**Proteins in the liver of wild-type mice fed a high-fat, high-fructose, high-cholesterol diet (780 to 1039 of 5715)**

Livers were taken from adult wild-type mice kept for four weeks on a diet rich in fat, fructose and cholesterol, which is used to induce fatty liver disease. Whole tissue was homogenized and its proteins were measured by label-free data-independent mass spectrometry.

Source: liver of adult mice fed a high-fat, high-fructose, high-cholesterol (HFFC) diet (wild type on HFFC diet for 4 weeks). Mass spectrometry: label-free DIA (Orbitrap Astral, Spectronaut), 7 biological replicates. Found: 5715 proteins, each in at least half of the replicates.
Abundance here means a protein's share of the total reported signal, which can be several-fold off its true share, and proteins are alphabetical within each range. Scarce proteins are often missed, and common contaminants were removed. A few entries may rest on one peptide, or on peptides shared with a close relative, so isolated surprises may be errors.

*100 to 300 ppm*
{"gene": "Aacs", "protein_id": "Q9D2R0", "protein_name": "Acetoacetyl-CoA synthetase"}
{"gene": "Aadat", "protein_id": "Q9WVM8", "protein_name": "Kynurenine/alpha-aminoadipate aminotransferase, mitochondrial"}
{"gene": "Abcb11", "protein_id": "Q9QY30", "protein_name": "Bile salt export pump"}
{"gene": "Abce1", "protein_id": "P61222", "protein_name": "ATP-binding cassette sub-family E member 1"}
{"gene": "Abcg2", "protein_id": "Q7TMS5", "protein_name": "Broad substrate specificity ATP-binding cassette transporter ABCG2"}
{"gene": "Acaca", "protein_id": "Q5SWU9", "protein_name": "Acetyl-CoA carboxylase 1"}
{"gene": "Acad9", "protein_id": "Q8JZN5", "protein_name": "Complex I assembly factor ACAD9, mitochondrial"}
{"gene": "Acp6", "protein_id": "Q8BP40", "protein_name": "Lysophosphatidic acid phosphatase type 6"}
{"gene": "Acy1", "protein_id": "Q99JW2", "protein_name": "Aminoacylase-1"}
{"gene": "Adi1", "protein_id": "Q99JT9", "protein_name": "Acireductone dioxygenase"}
{"gene": "Afmid", "protein_id": "Q8K4H1", "protein_name": "Kynurenine formamidase"}
{"gene": "Ahnak", "protein_id": "E9Q616", "protein_name": "AHNAK nucleoprotein"}
{"gene": "Aimp1", "protein_id": "P31230", "protein_name": "Aminoacyl tRNA synthase complex-interacting multifunctional protein 1"}
{"gene": "Ak4", "protein_id": "Q9WUR9", "protein_name": "Adenylate kinase 4, mitochondrial"}
{"gene": "Akr1c19", "protein_id": "G3X9Y6", "protein_name": "Aldo-keto reductase family 1, member C19"}
{"gene": "Anxa2", "protein_id": "P07356", "protein_name": "Annexin A2"}
{"gene": "Anxa4", "protein_id": "P97429", "protein_name": "Annexin A4"}
{"gene": "Ap2b1", "protein_id": "Q9DBG3", "protein_name": "AP-2 complex subunit beta"}
{"gene": "Ap2m1", "protein_id": "P84091", "protein_name": "AP-2 complex subunit mu"}
{"gene": "Apeh", "protein_id": "Q8R146", "protein_name": "Acylamino-acid-releasing enzyme"}
{"gene": "Apob", "protein_id": "E9Q414", "protein_name": "Apolipoprotein B-100"}
{"gene": "Apool", "protein_id": "Q78IK4", "protein_name": "MICOS complex subunit Mic27"}
{"gene": "Aqp1", "protein_id": "Q02013", "protein_name": "Aquaporin-1"}
{"gene": "Arhgef3/Net1", "protein_id": "Q91X46", "protein_name": "Rho guanine nucleotide exchange factor 3"}
{"gene": "Arpc2", "protein_id": "Q9CVB6", "protein_name": "Actin-related protein 2/3 complex subunit 2"}
{"gene": "Arpc3", "protein_id": "Q9JM76", "protein_name": "Actin-related protein 2/3 complex subunit 3"}
{"gene": "Arpc5l", "protein_id": "Q9D898", "protein_name": "Actin-related protein 2/3 complex subunit 5-like protein"}
{"gene": "Aspg", "protein_id": "A0JNU3", "protein_name": "60 kDa lysophospholipase"}
{"gene": "Asph", "protein_id": "Q8BSY0", "protein_name": "Aspartyl/asparaginyl beta-hydroxylase"}
{"gene": "Atp11c", "protein_id": "Q9QZW0", "protein_name": "Phospholipid-transporting ATPase 11C"}
{"gene": "Atp5mk", "protein_id": "Q78IK2", "protein_name": "ATP synthase F(0) complex subunit k, mitochondrial"}
{"gene": "Atp6v0d1", "protein_id": "P51863", "protein_name": "V-type proton ATPase subunit d 1"}
{"gene": "Auh", "protein_id": "Q9JLZ3", "protein_name": "Methylglutaconyl-CoA hydratase, mitochondrial"}
{"gene": "Baat", "protein_id": "Q91X34", "protein_name": "Bile acid-CoA:amino acid N-acyltransferase"}
{"gene": "Bag3", "protein_id": "Q9JLV1", "protein_name": "BAG family molecular chaperone regulator 3"}
{"gene": "Bcl2l13", "protein_id": "P59017", "protein_name": "Bcl-2-like protein 13"}
{"gene": "Bpnt1", "protein_id": "Q9Z0S1", "protein_name": "3'(2'),5'-bisphosphate nucleotidase 1"}
{"gene": "Cand1", "protein_id": "Q6ZQ38", "protein_name": "Cullin-associated NEDD8-dissociated protein 1"}
{"gene": "Capzb", "protein_id": "P47757", "protein_name": "F-actin-capping protein subunit beta"}
{"gene": "Carhsp1", "protein_id": "Q9CR86", "protein_name": "Calcium-regulated heat stable protein 1"}
{"gene": "Cct7", "protein_id": "P80313", "protein_name": "T-complex protein 1 subunit eta"}
{"gene": "Cd99", "protein_id": "Q8VCN6", "protein_name": "CD99 antigen"}
{"gene": "Cdc42", "protein_id": "P60766", "protein_name": "Cell division control protein 42 homolog"}
{"gene": "Cept1", "protein_id": "Q8BGS7", "protein_name": "Choline/ethanolaminephosphotransferase 1"}
{"gene": "Cers2", "protein_id": "Q924Z4", "protein_name": "Ceramide synthase 2"}
{"gene": "Ces2c", "protein_id": "Q91WG0", "protein_name": "Acylcarnitine hydrolase"}
{"gene": "Clpx", "protein_id": "Q9JHS4", "protein_name": "ATP-dependent clpX-like chaperone, mitochondrial"}
{"gene": "Cltb", "protein_id": "Q6IRU5", "protein_name": "Clathrin light chain B"}
{"gene": "Clu", "protein_id": "Q06890", "protein_name": "Clusterin"}
{"gene": "Cluh", "protein_id": "Q5SW19", "protein_name": "Clustered mitochondria protein homolog"}
{"gene": "Col11a2", "protein_id": "Q64739", "protein_name": "Collagen alpha-2(XI) chain"}
{"gene": "Col1a1", "protein_id": "P11087", "protein_name": "Collagen alpha-1(I) chain"}
{"gene": "Col1a2", "protein_id": "Q01149", "protein_name": "Collagen alpha-2(I) chain"}
{"gene": "Copb1", "protein_id": "Q9JIF7", "protein_name": "Coatomer subunit beta"}
{"gene": "Copg1", "protein_id": "Q9QZE5", "protein_name": "Coatomer subunit gamma-1"}
{"gene": "Copz1", "protein_id": "P61924", "protein_name": "Coatomer subunit zeta-1"}
{"gene": "Cse1l", "protein_id": "Q9ERK4", "protein_name": "Exportin-2"}
{"gene": "Cstb", "protein_id": "Q62426", "protein_name": "Cystatin-B"}
{"gene": "Ctnna1", "protein_id": "P26231", "protein_name": "Catenin alpha-1"}
{"gene": "Cttn", "protein_id": "Q60598", "protein_name": "Src substrate cortactin"}
{"gene": "Cyb5b", "protein_id": "Q9CQX2", "protein_name": "Cytochrome b5 type B"}
{"gene": "Cyp2j5", "protein_id": "O54749", "protein_name": "Cytochrome P450 2J5"}
{"gene": "Cyp3a13", "protein_id": "Q64464", "protein_name": "Cytochrome P450 3A13"}
{"gene": "Cyp4a12a", "protein_id": "Q91WL5", "protein_name": "Cytochrome P450 4A12A"}
{"gene": "Cyp4f14", "protein_id": "Q9EP75", "protein_name": "Leukotriene-B4 omega-hydroxylase 3"}
{"gene": "Cyp4v2", "protein_id": "Q9DBW0", "protein_name": "Cytochrome P450 4V2"}
{"gene": "Dcaf10", "protein_id": "A2AKB9", "protein_name": "DDB1- and CUL4-associated factor 10"}
{"gene": "Ddi2", "protein_id": "A2ADY9", "protein_name": "Protein DDI1 homolog 2"}
{"gene": "Ddx1", "protein_id": "Q91VR5", "protein_name": "ATP-dependent RNA helicase DDX1"}
{"gene": "Ddx5", "protein_id": "Q61656", "protein_name": "Probable ATP-dependent RNA helicase DDX5"}
{"gene": "Dglucy", "protein_id": "Q8BH86", "protein_name": "D-glutamate cyclase, mitochondrial"}
{"gene": "Dnaja1", "protein_id": "P63037", "protein_name": "DnaJ homolog subfamily A member 1"}
{"gene": "Dnaja2", "protein_id": "Q9QYJ0", "protein_name": "DnaJ homolog subfamily A member 2"}
{"gene": "Dnajc3", "protein_id": "Q91YW3", "protein_name": "DnaJ homolog subfamily C member 3"}
{"gene": "Dnm1l", "protein_id": "Q8K1M6", "protein_name": "Dynamin-1-like protein"}
{"gene": "Dpp4", "protein_id": "P28843", "protein_name": "Dipeptidyl peptidase 4"}
{"gene": "Dync1h1", "protein_id": "Q9JHU4", "protein_name": "Cytoplasmic dynein 1 heavy chain 1"}
{"gene": "Echdc3", "protein_id": "Q9D7J9", "protein_name": "Enoyl-CoA hydratase domain-containing protein 3, mitochondrial"}
{"gene": "Eci2", "protein_id": "Q9WUR2", "protein_name": "Enoyl-CoA delta isomerase 2"}
{"gene": "Efhd2", "protein_id": "Q9D8Y0", "protein_name": "EF-hand domain-containing protein D2"}
{"gene": "Egfr", "protein_id": "Q01279", "protein_name": "Epidermal growth factor receptor"}
{"gene": "Ehd3", "protein_id": "Q9QXY6", "protein_name": "EH domain-containing protein 3"}
{"gene": "Eif2a", "protein_id": "Q8BJW6", "protein_name": "Eukaryotic translation initiation factor 2A"}
{"gene": "Eif3a", "protein_id": "P23116", "protein_name": "Eukaryotic translation initiation factor 3 subunit A"}
{"gene": "Eif3b", "protein_id": "Q8JZQ9", "protein_name": "Eukaryotic translation initiation factor 3 subunit B"}
{"gene": "Eif3c", "protein_id": "Q8R1B4", "protein_name": "Eukaryotic translation initiation factor 3 subunit C"}
{"gene": "Eif3l", "protein_id": "Q8QZY1", "protein_name": "Eukaryotic translation initiation factor 3 subunit L"}
{"gene": "Eif4a2", "protein_id": "P10630", "protein_name": "Eukaryotic initiation factor 4A-II"}
{"gene": "Eif4h", "protein_id": "Q9WUK2", "protein_name": "Eukaryotic translation initiation factor 4H"}
{"gene": "Eif5", "protein_id": "P59325", "protein_name": "Eukaryotic translation initiation factor 5"}
{"gene": "Eif6", "protein_id": "O55135", "protein_name": "Eukaryotic translation initiation factor 6"}
{"gene": "Elob", "protein_id": "P62869", "protein_name": "Elongin-B"}
{"gene": "Endog", "protein_id": "O08600", "protein_name": "Endonuclease G, mitochondrial"}
{"gene": "Eppk1", "protein_id": "Q8R0W0", "protein_name": "Epiplakin"}
{"gene": "Eps8l2", "protein_id": "Q99K30", "protein_name": "Epidermal growth factor receptor kinase substrate 8-like protein 2"}
{"gene": "Erap1", "protein_id": "Q9EQH2", "protein_name": "Endoplasmic reticulum aminopeptidase 1"}
{"gene": "Etf1", "protein_id": "Q8BWY3", "protein_name": "Eukaryotic peptide chain release factor subunit 1"}
{"gene": "Fahd2a", "protein_id": "Q3TC72", "protein_name": "Oxaloacetate tautomerase Fahd2a, mitochondrial"}
{"gene": "Fbxo4", "protein_id": "Q8CHQ0", "protein_name": "F-box only protein 4"}
{"gene": "Fcgrt", "protein_id": "Q61559", "protein_name": "IgG receptor FcRn large subunit p51"}
{"gene": "Fdps", "protein_id": "Q920E5", "protein_name": "Farnesyl pyrophosphate synthase"}
{"gene": "Fggy", "protein_id": "A2AJL3", "protein_name": "FGGY carbohydrate kinase domain-containing protein"}
{"gene": "Fkbp3", "protein_id": "Q62446", "protein_name": "Peptidyl-prolyl cis-trans isomerase FKBP3"}
{"gene": "Fn1", "protein_id": "P11276", "protein_name": "Fibronectin"}
{"gene": "Gaa", "protein_id": "P70699", "protein_name": "Lysosomal alpha-glucosidase"}
{"gene": "Gamt", "protein_id": "O35969", "protein_name": "Guanidinoacetate N-methyltransferase"}
{"gene": "Gck", "protein_id": "P52792", "protein_name": "Hexokinase-4"}
{"gene": "Gda", "protein_id": "Q9R111", "protein_name": "Guanine deaminase"}
{"gene": "Ggcx", "protein_id": "Q9QYC7", "protein_name": "Vitamin K-dependent gamma-carboxylase"}
{"gene": "Gjb1", "protein_id": "P28230", "protein_name": "Gap junction beta-1 protein"}
{"gene": "Glrx5", "protein_id": "Q80Y14", "protein_name": "Glutaredoxin-related protein 5, mitochondrial"}
{"gene": "Gls2", "protein_id": "Q571F8", "protein_name": "Glutaminase liver isoform, mitochondrial"}
{"gene": "Gne", "protein_id": "Q91WG8", "protein_name": "Bifunctional UDP-N-acetylglucosamine 2-epimerase/N-acetylmannosamine kinase"}
{"gene": "Gng12", "protein_id": "Q9DAS9", "protein_name": "Guanine nucleotide-binding protein G(I)/G(S)/G(O) subunit gamma-12"}
{"gene": "Gpd2", "protein_id": "Q64521", "protein_name": "Glycerol-3-phosphate dehydrogenase, mitochondrial"}
{"gene": "Gsr", "protein_id": "P47791", "protein_name": "Glutathione reductase, mitochondrial"}
{"gene": "Gstm2", "protein_id": "P15626", "protein_name": "Glutathione S-transferase Mu 2"}
{"gene": "Hacd3", "protein_id": "Q8K2C9", "protein_name": "Very-long-chain (3R)-3-hydroxyacyl-CoA dehydratase 3"}
{"gene": "Hal", "protein_id": "P35492", "protein_name": "Histidine ammonia-lyase"}
{"gene": "Hars1", "protein_id": "Q61035", "protein_name": "Histidine--tRNA ligase, cytoplasmic"}
{"gene": "Hint2", "protein_id": "Q9D0S9", "protein_name": "Adenosine 5'-monophosphoramidase HINT2"}
{"gene": "Hmgb1", "protein_id": "P63158", "protein_name": "High mobility group protein B1"}
{"gene": "Hmgn5", "protein_id": "Q9JL35", "protein_name": "High mobility group nucleosome-binding domain-containing protein 5"}
{"gene": "Hnmt", "protein_id": "Q91VF2", "protein_name": "Histamine N-methyltransferase"}
{"gene": "Hnrnpc", "protein_id": "Q9Z204", "protein_name": "Heterogeneous nuclear ribonucleoproteins C1/C2"}
{"gene": "Hnrnpl", "protein_id": "Q8R081", "protein_name": "Heterogeneous nuclear ribonucleoprotein L"}
{"gene": "Hp", "protein_id": "Q61646", "protein_name": "Haptoglobin"}
{"gene": "Hsdl2", "protein_id": "Q2TPA8", "protein_name": "Hydroxysteroid dehydrogenase-like protein 2"}
{"gene": "Hspa4", "protein_id": "Q61316", "protein_name": "Heat shock 70 kDa protein 4"}
{"gene": "Iars1", "protein_id": "Q8BU30", "protein_name": "Isoleucine--tRNA ligase, cytoplasmic"}
{"gene": "Iars2", "protein_id": "Q8BIJ6", "protein_name": "Isoleucine--tRNA ligase, mitochondrial"}
{"gene": "Isoc1", "protein_id": "Q91V64", "protein_name": "Isochorismatase domain-containing protein 1"}
{"gene": "Khsrp", "protein_id": "Q3U0V1", "protein_name": "Far upstream element-binding protein 2"}
{"gene": "Lactb", "protein_id": "Q9EP89", "protein_name": "Serine beta-lactamase-like protein LACTB, mitochondrial"}
{"gene": "Lamp1", "protein_id": "P11438", "protein_name": "Lysosome-associated membrane glycoprotein 1"}
{"gene": "Lars1", "protein_id": "Q8BMJ2", "protein_name": "Leucine--tRNA ligase, cytoplasmic"}
{"gene": "Ldah", "protein_id": "Q8BVA5", "protein_name": "Lipid droplet-associated hydrolase"}
{"gene": "Letm1", "protein_id": "Q9Z2I0", "protein_name": "Mitochondrial proton/calcium exchanger protein"}
{"gene": "Lgals1", "protein_id": "P16045", "protein_name": "Galectin-1"}
{"gene": "Lima1", "protein_id": "Q9ERG0", "protein_name": "LIM domain and actin-binding protein 1"}
{"gene": "Lmnb1", "protein_id": "P14733", "protein_name": "Lamin-B1"}
{"gene": "Lmnb2", "protein_id": "P21619", "protein_name": "Lamin-B2"}
{"gene": "Lonp2", "protein_id": "Q9DBN5", "protein_name": "Lon protease homolog 2, peroxisomal"}
{"gene": "Lta4h", "protein_id": "P24527", "protein_name": "Leukotriene A-4 hydrolase"}
{"gene": "Mccc2", "protein_id": "Q3ULD5", "protein_name": "Methylcrotonoyl-CoA carboxylase beta chain, mitochondrial"}
{"gene": "Mcfd2", "protein_id": "Q8K5B2", "protein_name": "Multiple coagulation factor deficiency protein 2 homolog"}
{"gene": "Mgst1", "protein_id": "Q91VS7", "protein_name": "Microsomal glutathione S-transferase 1"}
{"gene": "Mix23", "protein_id": "Q8R3Q6", "protein_name": "Protein MIX23"}
{"gene": "Mlec", "protein_id": "Q6ZQI3", "protein_name": "Malectin"}
{"gene": "Mlycd", "protein_id": "Q99J39", "protein_name": "Malonyl-CoA decarboxylase, mitochondrial"}
{"gene": "Mpc1", "protein_id": "P63030", "protein_name": "Mitochondrial pyruvate carrier 1"}
{"gene": "Mpp1", "protein_id": "P70290", "protein_name": "55 kDa erythrocyte membrane protein"}
{"gene": "Mrps15", "protein_id": "Q9DC71", "protein_name": "Small ribosomal subunit protein uS15m"}
{"gene": "Mtdh", "protein_id": "Q80WJ7", "protein_name": "Protein LYRIC"}
{"gene": "Mthfsl", "protein_id": "L7N466", "protein_name": "5-formyltetrahydrofolate cyclo-ligase"}
{"gene": "Mtmr4", "protein_id": "Q91XS1", "protein_name": "Phosphatidylinositol-3,5-bisphosphate 3-phosphatase MTMR4"}
{"gene": "Mtpn", "protein_id": "P62774", "protein_name": "Myotrophin"}
{"gene": "Mtx1", "protein_id": "P47802", "protein_name": "Metaxin-1"}
{"gene": "Nampt", "protein_id": "Q99KQ4", "protein_name": "Nicotinamide phosphoribosyltransferase"}
{"gene": "Naprt", "protein_id": "Q8CC86", "protein_name": "Nicotinate phosphoribosyltransferase"}
{"gene": "Ndufa6", "protein_id": "Q9CQZ5", "protein_name": "NADH dehydrogenase [ubiquinone] 1 alpha subcomplex subunit 6"}
{"gene": "Ndufa7", "protein_id": "Q9Z1P6", "protein_name": "NADH dehydrogenase [ubiquinone] 1 alpha subcomplex subunit 7"}
{"gene": "Ndufa8", "protein_id": "Q9DCJ5", "protein_name": "NADH dehydrogenase [ubiquinone] 1 alpha subcomplex subunit 8"}
{"gene": "Ndufb10", "protein_id": "Q9DCS9", "protein_name": "NADH dehydrogenase [ubiquinone] 1 beta subcomplex subunit 10"}
{"gene": "Nomo1", "protein_id": "Q6GQT9", "protein_name": "BOS complex subunit NOMO1"}
{"gene": "Nudt12", "protein_id": "Q9DCN1", "protein_name": "NAD-capped RNA hydrolase NUDT12"}
{"gene": "Paics", "protein_id": "Q9DCL9", "protein_name": "Bifunctional phosphoribosylaminoimidazole carboxylase/phosphoribosylaminoimidazole succinocarboxamide synthetase"}
{"gene": "Papss2", "protein_id": "O88428", "protein_name": "Bifunctional 3'-phosphoadenosine 5'-phosphosulfate synthase 2"}
{"gene": "Parpbp", "protein_id": "Q6IRT3", "protein_name": "PCNA-interacting partner"}
{"gene": "Pdhb", "protein_id": "Q9D051", "protein_name": "Pyruvate dehydrogenase E1 component subunit beta, mitochondrial"}
{"gene": "Pdxk", "protein_id": "Q8K183", "protein_name": "Pyridoxal kinase"}
{"gene": "Pex11a", "protein_id": "Q9Z211", "protein_name": "Peroxisomal membrane protein 11A"}
{"gene": "Pgls", "protein_id": "Q9CQ60", "protein_name": "6-phosphogluconolactonase"}
{"gene": "Pkm", "protein_id": "P52480", "protein_name": "Pyruvate kinase PKM"}
{"gene": "Plec", "protein_id": "Q9QXS1", "protein_name": "Plectin"}
{"gene": "Pm20d1", "protein_id": "Q8C165", "protein_name": "N-fatty-acyl-amino acid synthase/hydrolase PM20D1"}
{"gene": "Pmpcb", "protein_id": "Q9CXT8", "protein_name": "Mitochondrial-processing peptidase subunit beta"}
{"gene": "Ppa2", "protein_id": "Q91VM9", "protein_name": "Inorganic pyrophosphatase 2, mitochondrial"}
{"gene": "Ppid", "protein_id": "Q9CR16", "protein_name": "Peptidyl-prolyl cis-trans isomerase D"}
{"gene": "Ppp2r1a", "protein_id": "Q76MZ3", "protein_name": "Serine/threonine-protein phosphatase 2A 65 kDa regulatory subunit A alpha isoform"}
{"gene": "Prdx4", "protein_id": "O08807", "protein_name": "Peroxiredoxin-4"}
{"gene": "Preb", "protein_id": "Q9WUQ2", "protein_name": "Guanine nucleotide-exchange factor SEC12"}
{"gene": "Prep", "protein_id": "Q9QUR6", "protein_name": "Prolyl endopeptidase"}
{"gene": "Psma2", "protein_id": "P49722", "protein_name": "Proteasome subunit alpha type-2"}
{"gene": "Psma6", "protein_id": "Q9QUM9", "protein_name": "Proteasome subunit alpha type-6"}
{"gene": "Psmb2", "protein_id": "Q9R1P3", "protein_name": "Proteasome subunit beta type-2"}
{"gene": "Psmb5", "protein_id": "O55234", "protein_name": "Proteasome subunit beta type-5"}
{"gene": "Psmc1", "protein_id": "P62192", "protein_name": "26S proteasome regulatory subunit 4"}
{"gene": "Psmc4", "protein_id": "P54775", "protein_name": "26S proteasome regulatory subunit 6B"}
{"gene": "Psmd14", "protein_id": "O35593", "protein_name": "26S proteasome non-ATPase regulatory subunit 14"}
{"gene": "Psmd3", "protein_id": "P14685", "protein_name": "26S proteasome non-ATPase regulatory subunit 3"}
{"gene": "Psmd7", "protein_id": "P26516", "protein_name": "26S proteasome non-ATPase regulatory subunit 7"}
{"gene": "Psme2", "protein_id": "P97372", "protein_name": "Proteasome activator complex subunit 2"}
{"gene": "Ptgr2", "protein_id": "Q8VDQ1", "protein_name": "Prostaglandin reductase 2"}
{"gene": "Ptgr3", "protein_id": "Q8BGC4", "protein_name": "Prostaglandin reductase-3"}
{"gene": "Pura", "protein_id": "P42669", "protein_name": "Transcriptional activator protein Pur-alpha"}
{"gene": "Qars1", "protein_id": "Q8BML9", "protein_name": "Glutamine--tRNA ligase"}
{"gene": "Rab11b", "protein_id": "P46638", "protein_name": "Ras-related protein Rab-11B"}
{"gene": "Rab14", "protein_id": "Q91V41", "protein_name": "Ras-related protein Rab-14"}
{"gene": "Rab18", "protein_id": "P35293", "protein_name": "Ras-related protein Rab-18"}
{"gene": "Rab5c", "protein_id": "P35278", "protein_name": "Ras-related protein Rab-5C"}
{"gene": "Ranbp1", "protein_id": "P34022", "protein_name": "Ran-specific GTPase-activating protein"}
{"gene": "Rpl18a", "protein_id": "P62717", "protein_name": "Large ribosomal subunit protein eL20"}
{"gene": "Rplp1", "protein_id": "P47955", "protein_name": "Large ribosomal subunit protein P1"}
{"gene": "Rps13", "protein_id": "P62301", "protein_name": "Small ribosomal subunit protein uS15"}
{"gene": "Rps21", "protein_id": "Q9CQR2", "protein_name": "Small ribosomal subunit protein eS21"}
{"gene": "Rps27", "protein_id": "Q6ZWU9", "protein_name": "Small ribosomal subunit protein eS27"}
{"gene": "Sacm1l", "protein_id": "Q9EP69", "protein_name": "Phosphatidylinositol-3-phosphatase SAC1"}
{"gene": "Samm50", "protein_id": "Q8BGH2", "protein_name": "Sorting and assembly machinery component 50 homolog"}
{"gene": "Scd1", "protein_id": "P13516", "protein_name": "Acyl-CoA desaturase 1"}
{"gene": "Scrn2", "protein_id": "Q8VCA8", "protein_name": "Secernin-2"}
{"gene": "Scrn3", "protein_id": "Q3TMH2", "protein_name": "Secernin-3"}
{"gene": "Sec22b", "protein_id": "O08547", "protein_name": "Vesicle-trafficking protein SEC22b"}
{"gene": "Sec24a", "protein_id": "Q3U2P1", "protein_name": "Protein transport protein Sec24A"}
{"gene": "Sec61g", "protein_id": "P60060", "protein_name": "Protein transport protein Sec61 subunit gamma"}
{"gene": "Sec63", "protein_id": "Q8VHE0", "protein_name": "Translocation protein SEC63 homolog"}
{"gene": "Slc25a11", "protein_id": "Q9CR62", "protein_name": "Mitochondrial 2-oxoglutarate/malate carrier protein"}
{"gene": "Slc25a15", "protein_id": "Q9WVD5", "protein_name": "Mitochondrial ornithine transporter 1"}
{"gene": "Slco1a1", "protein_id": "Q9QXZ6", "protein_name": "Solute carrier organic anion transporter family member 1A1"}
{"gene": "Snx2", "protein_id": "Q9CWK8", "protein_name": "Sorting nexin-2"}
{"gene": "Snx5", "protein_id": "Q9D8U8", "protein_name": "Sorting nexin-5"}
{"gene": "Sptan1", "protein_id": "P16546", "protein_name": "Spectrin alpha chain, non-erythrocytic 1"}
{"gene": "Srm", "protein_id": "Q64674", "protein_name": "Spermidine synthase"}
{"gene": "Srprb", "protein_id": "P47758", "protein_name": "Signal recognition particle receptor subunit beta"}
{"gene": "St6galnac1", "protein_id": "Q9QZ39", "protein_name": "Alpha-N-acetylgalactosaminide alpha-2,6-sialyltransferase 1"}
{"gene": "Stoml2", "protein_id": "Q99JB2", "protein_name": "Stomatin-like protein 2, mitochondrial"}
{"gene": "Sult1a1", "protein_id": "P52840", "protein_name": "Sulfotransferase 1A1"}
{"gene": "Sult1b1", "protein_id": "Q9QWG7", "protein_name": "Sulfotransferase 1B1"}
{"gene": "Syncrip", "protein_id": "Q7TMK9", "protein_name": "Heterogeneous nuclear ribonucleoprotein Q"}
{"gene": "Tagln2", "protein_id": "Q9WVA4", "protein_name": "Transgelin-2"}
{"gene": "Tbca", "protein_id": "P48428", "protein_name": "Tubulin-specific chaperone A"}
{"gene": "Tdo2", "protein_id": "P48776", "protein_name": "Tryptophan 2,3-dioxygenase"}
{"gene": "Tdrd7", "protein_id": "Q8K1H1", "protein_name": "Tudor domain-containing protein 7"}
{"gene": "Tfg", "protein_id": "Q9Z1A1", "protein_name": "TFG protein"}
{"gene": "Timm44", "protein_id": "O35857", "protein_name": "Mitochondrial import inner membrane translocase subunit TIM44"}
{"gene": "Tmed5", "protein_id": "Q9CXE7", "protein_name": "Transmembrane emp24 domain-containing protein 5"}
{"gene": "Tmem14c", "protein_id": "Q9CQN6", "protein_name": "Transmembrane protein 14C"}
{"gene": "Tmem205", "protein_id": "Q91XE8", "protein_name": "Transmembrane protein 205"}
{"gene": "Tmem30a", "protein_id": "Q8VEK0", "protein_name": "Cell cycle control protein 50A"}
{"gene": "Tmt1a", "protein_id": "Q8C6B0", "protein_name": "Methyltransferase like 7A1"}
{"gene": "Tomm20", "protein_id": "Q9DCC8", "protein_name": "Mitochondrial import receptor subunit TOM20 homolog"}
{"gene": "Tomm70", "protein_id": "Q9CZW5", "protein_name": "Mitochondrial import receptor subunit TOM70"}
{"gene": "Tpd52l2", "protein_id": "Q9CYZ2", "protein_name": "Tumor protein D54"}
{"gene": "Tpm3", "protein_id": "P21107", "protein_name": "Tropomyosin alpha-3 chain"}
{"gene": "Tpm3-rs7", "protein_id": "D3Z2H9", "protein_name": "Tropomyosin 3, related sequence 7"}
{"gene": "Tpm4", "protein_id": "Q6IRU2", "protein_name": "Tropomyosin alpha-4 chain"}
{"gene": "Tpt1", "protein_id": "P63028", "protein_name": "Translationally-controlled tumor protein"}
{"gene": "Trim21", "protein_id": "Q62191", "protein_name": "E3 ubiquitin-protein ligase TRIM21"}
{"gene": "Ube2k", "protein_id": "P61087", "protein_name": "Ubiquitin-conjugating enzyme E2 K"}
{"gene": "Uqcrh", "protein_id": "P99028", "protein_name": "Cytochrome b-c1 complex subunit 6, mitochondrial"}
{"gene": "Vamp4", "protein_id": "O70480", "protein_name": "Vesicle-associated membrane protein 4"}
{"gene": "Vapa", "protein_id": "Q9WV55", "protein_name": "Vesicle-associated membrane protein-associated protein A"}
{"gene": "Vars1", "protein_id": "Q9Z1Q9", "protein_name": "Valine--tRNA ligase"}
{"gene": "Vps26a", "protein_id": "P40336", "protein_name": "Vacuolar protein sorting-associated protein 26A"}
{"gene": "Vps35", "protein_id": "Q9EQH3", "protein_name": "Vacuolar protein sorting-associated protein 35"}
{"gene": "Wdr1", "protein_id": "O88342", "protein_name": "WD repeat-containing protein 1"}
{"gene": "Yars1", "protein_id": "Q91WQ3", "protein_name": "Tyrosine--tRNA ligase, cytoplasmic"}
{"gene": "Ywhaq", "protein_id": "P68254", "protein_name": "14-3-3 protein theta"}
{"gene": "Zdhhc23", "protein_id": "Q5Y5T3", "protein_name": "Palmitoyltransferase ZDHHC23"}
{"gene": "Zswim2", "protein_id": "Q9D9X6", "protein_name": "E3 ubiquitin-protein ligase Zswim2"}